## Lipids in bronchoalveolar lavage fluid of control C57BL/6 mice

Lavage fluid was collected by washing the lungs of saline-treated adult male C57BL/6 mice, and lipids were profiled in the cell-free fluid. Alveolar lining fluid is rich in pulmonary surfactant, a phospholipid film made by type II alveolar cells that lowers surface tension in the alveoli.

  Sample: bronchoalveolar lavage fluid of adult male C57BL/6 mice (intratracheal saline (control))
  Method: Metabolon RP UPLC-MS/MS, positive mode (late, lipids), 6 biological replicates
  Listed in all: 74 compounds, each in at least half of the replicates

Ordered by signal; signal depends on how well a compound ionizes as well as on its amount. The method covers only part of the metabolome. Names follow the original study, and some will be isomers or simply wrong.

1. PC 16:0/16:0
2. PC 16:0/16:1 (tentative)
3. PC 16:0/18:2
4. PC 14:0/16:0
5. PC 16:0/18:1
6. PC 16:0/22:6
7. PC 16:0/20:4
8. PC 16:0/18:0
9. PC P-16:0/16:0 (tentative)
10. PC 18:0/18:2 (tentative)
11. PE 16:0/22:6 (tentative)
12. PC 18:0/22:6
13. Cholesterol
14. SM 34:1;O2
15. PE 16:0/20:4 (tentative)
16. LPC 16:0
17. PC 18:0/20:4
18. PE P-16:0/20:4 (tentative)
19. PC 18:1/18:2 (tentative)
20. PC 18:2/18:2
21. DG 16:0_18:2 (tentative)
22. PC 18:0/18:1
23. LPC 18:0
24. PC P-16:0/16:1 (tentative)
25. PE 18:0/20:4
26. Cer 18:1;O2/16:0
27. SM 42:3;O2 (tentative)
28. LPC 18:2
29. SM 18:2;O2/16:0 or SM 18:1;O2/16:1 (tentative)
30. PC 18:1/22:6 (tentative)
31. PE P-16:0/18:2 (tentative)
32. PC 14:0/20:4 (tentative)
33. PE P-16:0/18:1 (tentative)
34. SM 18:1;O2/24:0
35. alpha-Tocopherol
36. LPC 16:1 (tentative)
37. LPC 18:1
38. DG 18:1_20:4 (tentative)
39. PC 18:2/20:4 (tentative)
40. CAR 16:0
41. Cer 42:3;O2 (tentative)
42. HexCer 18:1;O2/16:0
43. CAR 14:1 (tentative)
44. Cer 18:2;O2/16:0 (tentative)
45. SM 18:1;O2/22:1 or SM 18:2;O2/22:0 or SM 16:1;O2/24:1 (tentative)
46. CAR 18:1
47. Cholest-4-en-3-one
48. SM 18:0;O2/16:0 (tentative)
49. DG 16:0_18:1 (tentative)
50. LPC 20:4 (tentative)
51. PC P-16:0/18:1 (tentative)
52. DG 16:0_20:4 (tentative)
53. SM 33:1;O2 (tentative)
54. Heme
55. Sphinganine
56. SM 18:1;O2/18:0
57. CAR 16:1 (tentative)
58. SM 38:1;O2 (tentative)
59. CAR 12:0
60. Cer 18:0;O2/16:0
61. CAR 10:0;OH
62. CAR 8:0
63. CAR 18:2 (tentative)
64. Palmitoylcholine
65. DG 18:2_22:6 (tentative)
66. CAR 10:0
67. DG 18:1_18:2
68. Sphingadienine
69. DG 14:0_18:1 or DG 16:0_16:1 (tentative)
70. CAR 18:0
71. CAR 24:0 (tentative)
72. CAR 6:0
73. CAR 20:4
74. CAR 10:1

Dipalmitoyl phosphatidylcholine (PC 16:0/16:0) dominates, followed by PC 16:0/16:1, PC 16:0/18:2 and PC 14:0/16:0. PC 16:0/16:0, PC 16:0/16:1 and PC 14:0/16:0 are the characteristic saturated and short-chain species of pulmonary surfactant.